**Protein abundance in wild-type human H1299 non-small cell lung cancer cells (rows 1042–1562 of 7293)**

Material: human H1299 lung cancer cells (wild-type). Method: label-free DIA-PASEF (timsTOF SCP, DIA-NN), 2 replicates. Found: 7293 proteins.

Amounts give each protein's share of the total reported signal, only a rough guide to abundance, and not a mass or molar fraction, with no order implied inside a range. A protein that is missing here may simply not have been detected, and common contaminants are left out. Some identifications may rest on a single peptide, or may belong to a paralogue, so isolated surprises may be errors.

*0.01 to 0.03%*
- ABCB10 ATP-binding cassette sub-family B member 10, mitochondrial
- ABCB7 Iron-sulfur clusters transporter ABCB7, mitochondrial
- ABCF2 ATP-binding cassette sub-family F member 2
- ABHD14B Putative protein-lysine deacylase ABHD14B
- ACOT2 Acyl-coenzyme A thioesterase 2, mitochondrial
- ACSL4 Long-chain-fatty-acid--CoA ligase 4
- ADAM10 Disintegrin and metalloproteinase domain-containing protein 10
- ADI1 Acireductone dioxygenase
- ADPRS ADP-ribosylhydrolase ARH3
- ADSL Adenylosuccinate lyase
- AGFG1 Arf-GAP domain and FG repeat-containing protein 1
- AGK Acylglycerol kinase, mitochondrial
- AIMP2 Aminoacyl tRNA synthase complex-interacting multifunctional protein 2
- AK6 Adenylate kinase isoenzyme 6
- AKR7A2 Aflatoxin B1 aldehyde reductase member 2
- ALDH16A1 Aldehyde dehydrogenase family 16 member A1
- ALDH18A1 Delta-1-pyrroline-5-carboxylate synthase
- ANO2 Anoctamin-2
- ANOS1 Anosmin-1
- ANPEP Aminopeptidase N
- ANXA11 Annexin A11
- AP1B1 AP-1 complex subunit beta-1
- AP2M1 AP-2 complex subunit mu
- AP2S1 AP-2 complex subunit sigma
- AP3B1 AP-3 complex subunit beta-1
- API5 Apoptosis inhibitor 5
- APMAP Adipocyte plasma membrane-associated protein
- APP Amyloid-beta precursor protein
- ARFGAP1 ADP-ribosylation factor GTPase-activating protein 1
- ARHGAP1 Rho GTPase-activating protein 1
- ARHGAP18 Rho GTPase-activating protein 18
- ARHGEF1 Rho guanine nucleotide exchange factor 1
- ARL8B ADP-ribosylation factor-like protein 8B
- ARPC5L Actin-related protein 2/3 complex subunit 5-like protein
- ARPP19 cAMP-regulated phosphoprotein 19
- ASL Argininosuccinate lyase
- ATAD3A ATPase family AAA domain-containing protein 3A
- ATL2 Atlastin-2
- ATL3 Atlastin-3
- ATP1B1 Sodium/potassium-transporting ATPase subunit beta-1
- ATP2B4 Plasma membrane calcium-transporting ATPase 4
- ATP5MK ATP synthase F(0) complex subunit k, mitochondrial
- ATP6V1C1 V-type proton ATPase subunit C 1
- ATXN2L Ataxin-2-like protein
- AUP1 Lipid droplet-regulating VLDL assembly factor AUP1
- B2M Beta-2-microglobulin
- BAIAP2L1 BAR/IMD domain-containing adapter protein 2-like 1
- BASP1 Brain acid soluble protein 1
- BAX Apoptosis regulator BAX
- BCAT1 Branched-chain-amino-acid aminotransferase, cytosolic
- BCAT2 Branched-chain-amino-acid aminotransferase, mitochondrial
- BCKDHA 2-oxoisovalerate dehydrogenase subunit alpha, mitochondrial
- BLVRA Biliverdin reductase A
- BSG Basigin
- BTF3L4 Transcription factor BTF3 homolog 4
- BUB3 Mitotic checkpoint protein BUB3
- CAMK2D Calcium/calmodulin-dependent protein kinase type II subunit delta
- CAPRIN1 Caprin-1
- CARHSP1 Calcium-regulated heat-stable protein 1
- CARM1 Histone-arginine methyltransferase CARM1
- CASP3 Caspase-3
- CAT Catalase
- CAVIN1 Caveolae-associated protein 1
- CBSL Cystathionine beta-synthase-like protein
- CCDC6 Coiled-coil domain-containing protein 6
- CD151 CD151 antigen
- CD47 Leukocyte surface antigen CD47
- CDC34 Ubiquitin-conjugating enzyme E2 R1
- CDK11B Cyclin-dependent kinase 11B
- CDK13 Cyclin-dependent kinase 13
- CELSR1 Cadherin EGF LAG seven-pass G-type receptor 1
- CEP170 Centrosomal protein of 170 kDa
- CEP290 Centrosomal protein of 290 kDa
- CERS2 Ceramide synthase 2
- CHMP1A Charged multivesicular body protein 1a
- CHMP3 Charged multivesicular body protein 3
- CKAP5 Cytoskeleton-associated protein 5
- CLINT1 Clathrin interactor 1
- CLIP1 CAP-Gly domain-containing linker protein 1
- CLPTM1 Putative lipid scramblase CLPTM1
- CLTB Clathrin light chain B
- CMPK1 UMP-CMP kinase
- CMTM3 CKLF-like MARVEL transmembrane domain-containing protein 3
- CNN2 Calponin-2
- CNPY2 Protein canopy homolog 2
- COL6A1 Collagen alpha-1(VI) chain
- COPB2 Coatomer subunit beta'
- COPG1 Coatomer subunit gamma-1
- COPS2 COP9 signalosome complex subunit 2
- COPS4 COP9 signalosome complex subunit 4
- COX20 Cytochrome c oxidase assembly protein COX20, mitochondrial
- COX6A1 Cytochrome c oxidase subunit 6A1, mitochondrial
- COX6C Cytochrome c oxidase subunit 6C
- COX7A2 Cytochrome c oxidase subunit 7A2, mitochondrial
- COX7A2L Cytochrome c oxidase subunit 7A2-like, mitochondrial
- CRAT Carnitine O-acetyltransferase
- CRK Adapter molecule crk
- CRKL Crk-like protein
- CROCC Rootletin
- CTNNBL1 Beta-catenin-like protein 1
- CTPS1 CTP synthase 1
- CUL9 Cullin-9
- CYB5R1 NADH-cytochrome b5 reductase 1
- CYFIP1 Cytoplasmic FMR1-interacting protein 1
- CYFIP2 Cytoplasmic FMR1-interacting protein 2
- DAD1 Dolichyl-diphosphooligosaccharide--protein glycosyltransferase subunit DAD1
- DBI Acyl-CoA-binding protein
- DCPS m7GpppX diphosphatase
- DCTN1 Dynactin subunit 1
- DCTN2 Dynactin subunit 2
- DDAH1 N(G),N(G)-dimethylarginine dimethylaminohydrolase 1
- DDX1 ATP-dependent RNA helicase DDX1
- DDX17 Probable ATP-dependent RNA helicase DDX17
- DDX19A ATP-dependent RNA helicase DDX19A
- DDX41 Probable ATP-dependent RNA helicase DDX41
- DDX5 Probable ATP-dependent RNA helicase DDX5
- DENR Density-regulated protein
- DERL1 Derlin-1
- DFFA DNA fragmentation factor subunit alpha
- DHX9 ATP-dependent RNA helicase A
- DIABLO Diablo IAP-binding mitochondrial protein
- DNAAF5 Dynein axonemal assembly factor 5
- DNAJB1 DnaJ homolog subfamily B member 1
- DNASE2 Deoxyribonuclease-2-alpha
- DNPEP Aspartyl aminopeptidase
- DOCK8 Dedicator of cytokinesis protein 8
- DPM1 Dolichol-phosphate mannosyltransferase subunit 1
- DPP7 Dipeptidyl peptidase 2
- DPP9 Dipeptidyl peptidase 9
- DPYSL3 Dihydropyrimidinase-related protein 3
- DRAP1 Dr1-associated corepressor
- DTD1 D-aminoacyl-tRNA deacylase 1
- DUSP19 Dual specificity protein phosphatase 19
- DYNC1LI1 Cytoplasmic dynein 1 light intermediate chain 1
- DYNLL1 Dynein light chain 1, cytoplasmic
- ECHS1 Enoyl-CoA hydratase, mitochondrial
- EDF1 Endothelial differentiation-related factor 1
- EFR3B Protein EFR3 homolog B
- EHBP1 EH domain-binding protein 1
- EIF2A Eukaryotic translation initiation factor 2A
- EIF2B1 Translation initiation factor eIF2B subunit alpha
- EIF2B4 Translation initiation factor eIF2B subunit delta
- EIF3F Eukaryotic translation initiation factor 3 subunit F
- EIF3H Eukaryotic translation initiation factor 3 subunit H
- EIF3K Eukaryotic translation initiation factor 3 subunit K
- EIF5B Eukaryotic translation initiation factor 5B
- ELAVL1 ELAV-like protein 1
- ELMO2 Engulfment and cell motility protein 2
- EML4 Echinoderm microtubule-associated protein-like 4
- ENO2 Gamma-enolase
- ENOPH1 Enolase-phosphatase E1
- EPB41L1 Band 4.1-like protein 1
- EPHA2 Ephrin type-A receptor 2
- ERAP1 Endoplasmic reticulum aminopeptidase 1
- ERGIC3 Endoplasmic reticulum-Golgi intermediate compartment protein 3
- ERH Enhancer of rudimentary homolog
- ERP44 Endoplasmic reticulum resident protein 44
- ESYT2 Extended synaptotagmin-2
- F11R Junctional adhesion molecule A
- FAF1 FAS-associated factor 1
- FAF2 FAS-associated factor 2
- FAM162A Protein FAM162A
- FARSB Phenylalanine--tRNA ligase beta subunit
- FBXO2 F-box only protein 2
- FECH Ferrochelatase, mitochondrial
- FERMT2 Fermitin family homolog 2
- FIS1 Mitochondrial fission 1 protein
- FKBP10 Peptidyl-prolyl cis-trans isomerase FKBP10
- FLII Protein flightless-1 homolog
- FOXK1 Forkhead box protein K1
- FUBP1 Far upstream element-binding protein 1
- FUBP3 Far upstream element-binding protein 3
- G3BP2 Ras GTPase-activating protein-binding protein 2
- GABARAPL2 Gamma-aminobutyric acid receptor-associated protein-like 2
- GALM Galactose mutarotase
- GALNS N-acetylgalactosamine-6-sulfatase
- GBA1 Lysosomal acid glucosylceramidase
- GCHFR GTP cyclohydrolase 1 feedback regulatory protein
- GEMIN5 Gem-associated protein 5
- GET4 Golgi to ER traffic protein 4 homolog
- GGCT Gamma-glutamylcyclotransferase
- GLOD4 Glyoxalase domain-containing protein 4
- GNAI3 Guanine nucleotide-binding protein G(i) subunit alpha-3
- GNAS Guanine nucleotide-binding protein G(s) subunit alpha isoforms XLas
- GNB3 Guanine nucleotide-binding protein G(I)/G(S)/G(T) subunit beta-3
- GPAT3 Glycerol-3-phosphate acyltransferase 3
- GRB2 Growth factor receptor-bound protein 2
- GSPT1 Eukaryotic peptide chain release factor GTP-binding subunit ERF3A
- GTF2F1 General transcription factor IIF subunit 1
- H1-6 Histone H1t
- H2AC20 Histone H2A type 2-C
- H2AZ1 Histone H2A.Z
- HAT1 Histone acetyltransferase type B catalytic subunit
- HBS1L HBS1-like protein
- HCCS Holocytochrome c-type synthase
- HDDC2 5'-deoxynucleotidase HDDC2
- HDLBP Vigilin
- HEBP1 Heme-binding protein 1
- HGS Hepatocyte growth factor-regulated tyrosine kinase substrate
- HIBADH 3-hydroxyisobutyrate dehydrogenase, mitochondrial
- HIBCH 3-hydroxyisobutyryl-CoA hydrolase, mitochondrial
- HLA-A HLA class I histocompatibility antigen, A alpha chain
- HMGA1 High mobility group protein HMG-I/HMG-Y
- HNRNPA0 Heterogeneous nuclear ribonucleoprotein A0
- HNRNPA3 Heterogeneous nuclear ribonucleoprotein A3
- HNRNPH3 Heterogeneous nuclear ribonucleoprotein H3
- HNRNPM Heterogeneous nuclear ribonucleoprotein M
- HSD17B4 Peroxisomal multifunctional enzyme type 2
- HVCN1 Voltage-gated hydrogen channel 1
- IARS2 Isoleucine--tRNA ligase, mitochondrial
- ICAM1 Intercellular adhesion molecule 1
- IGBP1 Immunoglobulin-binding protein 1
- IGF2BP3 Insulin-like growth factor 2 mRNA-binding protein 3
- ILF3 Interleukin enhancer-binding factor 3
- ILKAP Integrin-linked kinase-associated serine/threonine phosphatase 2C
- IMPA1 Inositol monophosphatase 1
- IQGAP3 Ras GTPase-activating-like protein IQGAP3
- IRF3 Interferon regulatory factor 3
- KHSRP Far upstream element-binding protein 2
- KIF16B Kinesin-like protein KIF16B
- KLC1 Kinesin light chain 1
- LGALS3 Galectin-3
- LIMA1 LIM domain and actin-binding protein 1
- LONP2 Lon protease homolog 2, peroxisomal
- LPP Lipoma-preferred partner
- LRRC47 Leucine-rich repeat-containing protein 47
- LSR Lipolysis-stimulated lipoprotein receptor
- LSS Lanosterol synthase
- LUC7L Putative RNA-binding protein Luc7-like 1
- MACF1 Microtubule-actin cross-linking factor 1, isoforms 1/2/3/4/5
- MAIP1 m-AAA protease-interacting protein 1, mitochondrial
- MAN2B1 Lysosomal alpha-mannosidase
- MAP1S Microtubule-associated protein 1S
- MAP2K1 Dual specificity mitogen-activated protein kinase kinase 1
- MAP2K3 Dual specificity mitogen-activated protein kinase kinase 3
- MAP7 Ensconsin
- MAPK3 Mitogen-activated protein kinase 3
- MAST2 Microtubule-associated serine/threonine-protein kinase 2
- MAT2B Methionine adenosyltransferase 2 subunit beta
- MBOAT7 Membrane-bound acylglycerophosphatidylinositol O-acyltransferase MBOAT7
- MCCC1 Methylcrotonoyl-CoA carboxylase subunit alpha, mitochondrial
- MCCC2 Methylcrotonoyl-CoA carboxylase beta chain, mitochondrial
- MELTF Melanotransferrin
- MESD LRP chaperone MESD
- MICAL1 [F-actin]-monooxygenase MICAL1
- MOB1A MOB kinase activator 1A
- MOB4 MOB-like protein phocein
- MRPL1 Large ribosomal subunit protein uL1m
- MRPL19 Large ribosomal subunit protein bL19m
- MRPL22 Large ribosomal subunit protein uL22m
- MRPL23 Large ribosomal subunit protein uL23m
- MRPL24 Large ribosomal subunit protein uL24m
- MRPL39 Large ribosomal subunit protein mL39
- MRPL41 Large ribosomal subunit protein mL41
- MRPL43 Large ribosomal subunit protein mL43
- MRPL46 Large ribosomal subunit protein mL46
- MRPL58 Large ribosomal subunit protein mL62
- MRPS16 Small ribosomal subunit protein bS16m
- MRPS18B Small ribosomal subunit protein mS40
- MRTO4 mRNA turnover protein 4 homolog
- MT-ATP8 ATP synthase F(0) complex subunit 8
- MTA3 Metastasis-associated protein MTA3
- MTCH1 Mitochondrial carrier homolog 1
- MTX2 Metaxin-2
- NAA15 N-alpha-acetyltransferase 15, NatA auxiliary subunit
- NAA50 N-alpha-acetyltransferase 50
- NAE1 NEDD8-activating enzyme E1 regulatory subunit
- NAGA Alpha-N-acetylgalactosaminidase
- NAGK N-acetyl-D-glucosamine kinase
- NCKAP1 Nck-associated protein 1
- NCLN BOS complex subunit NCLN
- NDUFAF2 NADH dehydrogenase [ubiquinone] 1 alpha subcomplex assembly factor 2
- NDUFAF4 NADH dehydrogenase [ubiquinone] 1 alpha subcomplex assembly factor 4
- NDUFB3 NADH dehydrogenase [ubiquinone] 1 beta subcomplex subunit 3
- NDUFB9 NADH dehydrogenase [ubiquinone] 1 beta subcomplex subunit 9
- NDUFS4 NADH dehydrogenase [ubiquinone] iron-sulfur protein 4, mitochondrial
- NDUFS5 NADH dehydrogenase [ubiquinone] iron-sulfur protein 5
- NEDD8 Ubiquitin-like protein NEDD8
- NEU1 Sialidase-1
- NIPSNAP3A Protein NipSnap homolog 3A
- NLN Neurolysin, mitochondrial
- NME2P1 Putative nucleoside diphosphate kinase
- NMT1 Glycylpeptide N-tetradecanoyltransferase 1
- NOMO2 BOS complex subunit NOMO2
- NPLOC4 Nuclear protein localization protein 4 homolog
- NSD3 Histone-lysine N-methyltransferase NSD3
- NUCB1 Nucleobindin-1
- NUTF2 Nuclear transport factor 2
- OCLN Occludin
- OSBP Oxysterol-binding protein 1
- OTUD6B Deubiquitinase OTUD6B
- PABPC3 Polyadenylate-binding protein 3
- PABPC4 Polyadenylate-binding protein 4
- PAFAH1B2 Platelet-activating factor acetylhydrolase IB subunit alpha2
- PAFAH1B3 Platelet-activating factor acetylhydrolase IB subunit alpha1
- PAPOLA Poly(A) polymerase alpha
- PAPSS1 Bifunctional 3'-phosphoadenosine 5'-phosphosulfate synthase 1
- PAWR PRKC apoptosis WT1 regulator protein
- PBDC1 Protein PBDC1
- PCNP PEST proteolytic signal-containing nuclear protein
- PCYOX1 Prenylcysteine oxidase 1
- PCYT1A Choline-phosphate cytidylyltransferase A
- PDAP1 28 kDa heat- and acid-stable phosphoprotein
- PDCD5 Programmed cell death protein 5
- PDCL3 Phosducin-like protein 3
- PDE12 2',5'-phosphodiesterase 12
- PDE1C Dual specificity calcium/calmodulin-dependent 3',5'-cyclic nucleotide phosphodiesterase 1C
- PDP1 [Pyruvate dehydrogenase [acetyl-transferring]]-phosphatase 1, mitochondrial
- PDPR Pyruvate dehydrogenase phosphatase regulatory subunit, mitochondrial
- PEX11B Peroxisomal membrane protein 11B
- PFKM ATP-dependent 6-phosphofructokinase, muscle type
- PGM1 Phosphoglucomutase-1
- PGRMC1 Membrane-associated progesterone receptor component 1
- PHGDH D-3-phosphoglycerate dehydrogenase
- PHPT1 14 kDa phosphohistidine phosphatase
- PICALM Phosphatidylinositol-binding clathrin assembly protein
- PIGT GPI-anchor transamidase component PIGT
- PITPNC1 Cytoplasmic phosphatidylinositol transfer protein 1
- PITRM1 Presequence protease, mitochondrial
- PLBD2 Putative phospholipase B-like 2
- PLD3 5'-3' exonuclease PLD3
- PLPBP Pyridoxal phosphate homeostasis protein
- PLS3 Plastin-3
- PNP Purine nucleoside phosphorylase
- POFUT1 GDP-fucose protein O-fucosyltransferase 1
- POFUT2 GDP-fucose protein O-fucosyltransferase 2
- POU2F2 POU domain, class 2, transcription factor 2
- PPA2 Inorganic pyrophosphatase 2, mitochondrial
- PPFIA3 Liprin-alpha-3
- PPIF Peptidyl-prolyl cis-trans isomerase F, mitochondrial
- PPIG Peptidyl-prolyl cis-trans isomerase G
- PPIL1 Peptidyl-prolyl cis-trans isomerase-like 1
- PPIL3 Peptidyl-prolyl cis-trans isomerase-like 3
- PPP1CB Serine/threonine-protein phosphatase PP1-beta catalytic subunit
- PPP1CC Serine/threonine-protein phosphatase PP1-gamma catalytic subunit
- PPP1R14A Protein phosphatase 1 regulatory subunit 14A
- PPP1R18 Phostensin
- PPP2CA Serine/threonine-protein phosphatase 2A catalytic subunit alpha isoform
- PPP3CA Protein phosphatase 3 catalytic subunit alpha
- PPP4C Serine/threonine-protein phosphatase 4 catalytic subunit
- PPT1 Palmitoyl-protein thioesterase 1
- PRKACA cAMP-dependent protein kinase catalytic subunit alpha
- PRKAR1A cAMP-dependent protein kinase type I-alpha regulatory subunit
- PRKAR2A cAMP-dependent protein kinase type II-alpha regulatory subunit
- PRNP Major prion protein
- PRPF8 Pre-mRNA-processing-splicing factor 8
- PRPSAP2 Phosphoribosyl pyrophosphate synthase-associated protein 2
- PRUNE2 Protein prune homolog 2
- PSMB7 Proteasome subunit beta type-7
- PSMD14 26S proteasome non-ATPase regulatory subunit 14
- PSMD4 26S proteasome non-ATPase regulatory subunit 4
- PSMD5 26S proteasome non-ATPase regulatory subunit 5
- PSMD7 26S proteasome non-ATPase regulatory subunit 7
- PSMF1 Proteasome inhibitor PI31 subunit
- PTBP3 Polypyrimidine tract-binding protein 3
- PTCD3 Small ribosomal subunit protein mS39
- PTGES2 Prostaglandin E synthase 2
- PTGR1 Prostaglandin reductase 1
- PTPMT1 Phosphatidylglycerophosphatase and protein-tyrosine phosphatase 1
- PTPRD Receptor-type tyrosine-protein phosphatase delta
- PUF60 Poly(U)-binding-splicing factor PUF60
- PWP1 Periodic tryptophan protein 1 homolog
- PXN Paxillin
- PYCR1 Pyrroline-5-carboxylate reductase 1, mitochondrial
- PYCR2 Pyrroline-5-carboxylate reductase 2
- QARS1 Glutamine--tRNA ligase
- QSOX1 Sulfhydryl oxidase 1
- RAB14 Ras-related protein Rab-14
- RAB1A Ras-related protein Rab-1A
- RAB35 Ras-related protein Rab-35
- RAB5A Ras-related protein Rab-5A
- RAB5B Ras-related protein Rab-5B
- RAB6B Ras-related protein Rab-6B
- RAB6D Ras-related protein Rab-6D
- RAC2 Ras-related C3 botulinum toxin substrate 2
- RADIL Ras-associating and dilute domain-containing protein
- RANBP3 Ran-binding protein 3
- RAP2B Ras-related protein Rap-2b
- RARS2 Probable arginine--tRNA ligase, mitochondrial
- RBBP7 Histone-binding protein RBBP7
- RBM12 RNA-binding protein 12
- RBM39 RNA-binding protein 39
- RDX Radixin
- RECQL ATP-dependent DNA helicase Q1
- REEP5 Receptor expression-enhancing protein 5
- RER1 Protein RER1
- RHPN2 Rhophilin-2
- RPA1 Replication protein A 70 kDa DNA-binding subunit
- RPA2 Replication protein A 32 kDa subunit
- RPL23 Large ribosomal subunit protein uL14
- RPL37A Large ribosomal subunit protein eL43
- RPLP2 Large ribosomal subunit protein P2
- RPS15 Small ribosomal subunit protein uS19
- RRAS Ras-related protein R-Ras
- RRBP1 Ribosome-binding protein 1
- RRM2 Ribonucleoside-diphosphate reductase subunit M2
- RSU1 Ras suppressor protein 1
- RTCA RNA 3'-terminal phosphate cyclase
- RTCB RNA-splicing ligase RtcB homolog
- SACM1L Phosphatidylinositol-3-phosphatase SAC1
- SAE1 SUMO-activating enzyme subunit 1
- SARS1 Serine--tRNA ligase, cytoplasmic
- SBDS Ribosome maturation protein SBDS
- SBK1 Serine/threonine-protein kinase SBK1
- SCARB2 Lysosome membrane protein 2
- SDF4 45 kDa calcium-binding protein
- SEC14L1 SEC14-like protein 1
- SEC23A Protein transport protein Sec23A
- SEC24C Protein transport protein Sec24C
- SEC31A Protein transport protein Sec31A
- SEC61B Protein transport protein Sec61 subunit beta
- SEPHS1 Selenide, water dikinase 1
- SERPINB6 Serpin B6
- SERPINB8 Serpin B8
- SF3A3 Splicing factor 3A subunit 3
- SF3B6 Splicing factor 3B subunit 6
- SFPQ Splicing factor, proline- and glutamine-rich
- SFXN3 Sideroflexin-3
- SH3BGRL Adapter SH3BGRL
- SH3GLB1 Endophilin-B1
- SH3PXD2A SH3 and PX domain-containing protein 2A
- SHC1 SHC-transforming protein 1
- SHMT1 Serine hydroxymethyltransferase, cytosolic
- SLC25A11 Mitochondrial 2-oxoglutarate/malate carrier protein
- SLC25A13 Electrogenic aspartate/glutamate antiporter SLC25A13, mitochondrial
- SLC25A18 Mitochondrial glutamate carrier 2
- SLC25A22 Mitochondrial glutamate carrier 1
- SLC4A7 Sodium bicarbonate cotransporter 3
- SMC4 Structural maintenance of chromosomes protein 4
- SNRNP200 U5 small nuclear ribonucleoprotein 200 kDa helicase
- SNRPA1 U2 small nuclear ribonucleoprotein A'
- SNRPB Small nuclear ribonucleoprotein-associated proteins B and B'
- SNRPC U1 small nuclear ribonucleoprotein C
- SNUPN Snurportin-1
- SNX1 Sorting nexin-1
- SNX2 Sorting nexin-2
- SNX5 Sorting nexin-5
- SOAT1 Sterol O-acyltransferase 1
- SORD Sorbitol dehydrogenase
- SORL1 Sortilin-related receptor
- SPCS1 Signal peptidase complex subunit 1
- SPCS3 Signal peptidase complex subunit 3
- SPR Sepiapterin reductase
- SPTLC1 Serine palmitoyltransferase 1
- SQSTM1 Sequestosome-1
- SRA1 Steroid receptor RNA activator 1
- SRCAP Helicase SRCAP
- SRP14 Signal recognition particle 14 kDa protein
- SRP68 Signal recognition particle subunit SRP68
- SRP72 Signal recognition particle subunit SRP72
- SRPK1 SRSF protein kinase 1
- SRPRA Signal recognition particle receptor subunit alpha
- STAG2 Cohesin subunit SA-2
- STAT1 Signal transducer and activator of transcription 1-alpha/beta
- STK24 Serine/threonine-protein kinase 24
- STT3A Dolichyl-diphosphooligosaccharide--protein glycosyltransferase subunit STT3A
- STX4 Syntaxin-4
- SUCLA2 Succinate--CoA ligase [ADP-forming] subunit beta, mitochondrial
- SUMO1 Small ubiquitin-related modifier 1
- SUPT6H Transcription elongation factor SPT6
- SUPV3L1 ATP-dependent RNA helicase SUPV3L1, mitochondrial
- SURF4 Surfeit locus protein 4
- SWAP70 Switch-associated protein 70
- SYNGR2 Synaptogyrin-2
- TBCA Tubulin-specific chaperone A
- TBCC Tubulin-specific chaperone C
- TBCD Tubulin-specific chaperone D
- TCEA1 Transcription elongation factor A protein 1
- TCF20 Transcription factor 20
- TFAM Transcription factor A, mitochondrial
- TIMM50 Mitochondrial import inner membrane translocase subunit TIM50
- TLN2 Talin-2
- TM9SF4 Transmembrane 9 superfamily member 4
- TMA7 Translation machinery-associated protein 7
- TMED5 Transmembrane emp24 domain-containing protein 5
- TMEM109 Voltage-gated monoatomic cation channel TMEM109
- TMEM126A Transmembrane protein 126A
- TMEM160 Transmembrane protein 160
- TMEM33 Transmembrane protein 33
- TMEM70 Transmembrane protein 70, mitochondrial
- TNPO1 Transportin-1
- TOMM70 Mitochondrial import receptor subunit TOM70
- TP53I3 Quinone oxidoreductase PIG3
- TPM2 Tropomyosin beta chain
- TPP1 Tripeptidyl-peptidase 1
- TRIM25 E3 ubiquitin/ISG15 ligase TRIM25
- TRIM28 Transcription intermediary factor 1-beta
- TRIP10 Cdc42-interacting protein 4
- TRMT112 Multifunctional methyltransferase subunit TRM112-like protein
- TTC1 Tetratricopeptide repeat protein 1
- TTC3 E3 ubiquitin-protein ligase TTC3
- TUBG1 Tubulin gamma-1 chain
- TVP23B Golgi apparatus membrane protein TVP23 homolog B
- TXNL1 Thioredoxin-like protein 1
- TXNRD2 Thioredoxin reductase 2, mitochondrial
- TYMP Thymidine phosphorylase
- UBA2 SUMO-activating enzyme subunit 2
- UBA5 Ubiquitin-like modifier-activating enzyme 5
- UBA6 Ubiquitin-like modifier-activating enzyme 6
- UBE2G1 Ubiquitin-conjugating enzyme E2 G1
- UBQLN2 Ubiquilin-2
- UGDH UDP-glucose 6-dehydrogenase
- UPF1 Regulator of nonsense transcripts 1
- UQCRFS1 Cytochrome b-c1 complex subunit Rieske, mitochondrial
- USP14 Ubiquitin carboxyl-terminal hydrolase 14
- UTP15 U3 small nucleolar RNA-associated protein 15 homolog
- VPS13D Intermembrane lipid transfer protein VPS13D
- VPS26A Vacuolar protein sorting-associated protein 26A
- VPS4A Vacuolar protein sorting-associated protein 4A
- WFS1 Wolframin
- WNK1 Serine/threonine-protein kinase WNK1
- WNK3 Serine/threonine-protein kinase WNK3
- XPNPEP1 Xaa-Pro aminopeptidase 1
- YBX2 Y-box-binding protein 2
- YKT6 Synaptobrevin homolog YKT6
- YTHDF3 YTH domain-containing family protein 3
- ZFR Zinc finger RNA-binding protein
- ZNF207 BUB3-interacting and GLEBS motif-containing protein ZNF207
- ZNF638 Zinc finger protein 638
- ZRANB2 Zinc finger Ran-binding domain-containing protein 2
- ZZEF1 Zinc finger ZZ-type and EF-hand domain-containing protein 1